TJP1 (Uncharacterized protein), Gallus gallus

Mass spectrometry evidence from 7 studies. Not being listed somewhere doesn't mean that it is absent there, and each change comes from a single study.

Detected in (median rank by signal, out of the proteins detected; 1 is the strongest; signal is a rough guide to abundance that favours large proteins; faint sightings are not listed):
bursa of Fabricius (Gallus gallus with Reticuloendotheliosis virus) | rank 300 of 5600 (1 study)
midbrain | rank 930 of 5800 (1 study)
brain | rank 980 of 6300 (1 study)
skeletal muscle | rank 560 of 1000 (1 study)
chondrogenic micromass culture | rank 1500 of 5900 (1 study)
liver | rank 1400 of 3300 (2 studies, 780 to 2000)

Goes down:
chondrogenic micromass cultures from chicken embryonic limb bud chondroprogenitor cells; day 15 vs day 1 of chondrogenic culture: 2.4-fold (n=3)
chondrogenic micromass cultures from chicken embryonic limb bud chondroprogenitor cells; day 6 vs day 1 of chondrogenic culture: 1.8-fold (n=3)

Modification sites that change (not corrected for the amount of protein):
S1573 phosphorylation (A0A1D5NWX9): chicken embryos (blastoderm); 4 h incubation at 37.8 °C vs diapause: 1.7-fold higher (n=3)
T354 phosphorylation (A0A1D5NWX9): chicken embryos (blastoderm); 4 h incubation at 37.8 °C vs diapause: 1.6-fold higher (n=3)